== SEC5B (Exocyst complex component SEC5B), Arabidopsis thaliana ==

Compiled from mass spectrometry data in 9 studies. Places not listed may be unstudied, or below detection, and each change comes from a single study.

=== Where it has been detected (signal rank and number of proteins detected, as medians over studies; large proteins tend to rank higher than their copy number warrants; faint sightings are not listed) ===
* root — #990 of 7600 (3 studies, 920 to 1600)
* shoot — #1500 of 5000 (2 studies, 1300 to 1700)
* mature pollen — #2200 of 3700 (1 study)
* whole plant — #5500 of 10000 (1 study)
* seed — #5000 of 7800 (1 study)

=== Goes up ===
* leaves of 28-day-old Arabidopsis thaliana plants | pNHP1 line vs wild type | 3.5x (n=3)
* leaves of 28-day-old Arabidopsis thaliana plants | pNHP2 line vs wild type | 3.6x (n=3)

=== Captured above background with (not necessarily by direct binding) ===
* streptavidin pull-downs from 7-day-old Arabidopsis thaliana seedlings expressing TurboID-Venus-ROP6 vs streptavidin pull-downs from 7-day-old Arabidopsis thaliana seedlings expressing TurboID-YFP | TurboID-ROP6 pull-down vs TurboID-YFP alone, both IAA-treated | quantified only in ROP6 IAA (n=3)